== Mrpl43, Large ribosomal subunit protein mL43, Rattus norvegicus ==

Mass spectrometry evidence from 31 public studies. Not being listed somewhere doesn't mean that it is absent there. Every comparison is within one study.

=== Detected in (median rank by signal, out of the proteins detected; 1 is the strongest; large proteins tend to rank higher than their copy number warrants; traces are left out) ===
cardiomyocytes — #1200 of 4000 (1 study)
glomerulus — #1700 of 6200 (1 study)
kidney tubules — #1700 of 5900 (1 study)
kidney — #2100 of 7300 (3 studies, 1800 to 2800)
heart left ventricle — #1500 of 3400 (3 studies, 1400 to 2200)
primitive heart tube — #2300 of 7100 (1 study)
heart primordium — #2400 of 7200 (1 study)
atrial cardiomyocytes — #2100 of 4400 (1 study)
heart — #2200 of 4600 (5 studies, 1100 to 2800)
liver — #2300 of 4600 (3 studies, 1900 to 2600)
left ventricle — #2500 of 5400 (1 study)
cortical neurons — #2400 of 4700 (1 study)
right ventricle — #2600 of 5300 (1 study)
spinal cord — #3000 of 6700 (2 studies, 2700 to 3300)
INS-1E cells — #3800 of 10000 (1 study)
R28 cells — #2600 of 4200 (1 study)
testis — #3100 of 5600 (1 study)
cultured neuronal cells — #3300 of 6300 (1 study)
trigeminal ganglion — #3000 of 4800 (1 study)
right atrium — #3500 of 5700 (1 study)
INS-1 cells — #3300 of 5000 (1 study)
left atrium — #3600 of 5600 (1 study)
neurointermediate lobe of pituitary — #4100 of 7400 (2 studies, 3400 to 4800)
hippocampus — #4400 of 8000 (3 studies, 2700 to 5000)
bone marrow mesenchymal stromal cells — #4300 of 7300 (1 study)

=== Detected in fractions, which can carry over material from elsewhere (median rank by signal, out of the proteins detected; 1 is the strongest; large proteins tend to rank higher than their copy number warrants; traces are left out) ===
INS-1E cells, membranes — #1700 of 9300 (1 study)

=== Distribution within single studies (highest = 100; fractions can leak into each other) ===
kidney 100, testis 55, skeletal muscle 47, lung 20
fractions of INS-1E cells: membranes 100, whole 35, nucleus 7

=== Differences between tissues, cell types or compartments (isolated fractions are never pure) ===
membrane fraction vs total lysate, in Rattus norvegicus INS-1E cells: 2.4× higher (n=3)
nucleus vs total lysate, in Rattus norvegicus INS-1E cells: 5.5× lower (n=3)
left atrium vs left ventricle, in heart tissue of rats: 2.1× lower (n=3)
lung vs kidney, in Rattus norvegicus: 5.4× lower (n=4)
leg muscle vs kidney, in Rattus norvegicus: 1.9× lower (n=4)
testis vs kidney, in Rattus norvegicus: 1.7× lower (n=4)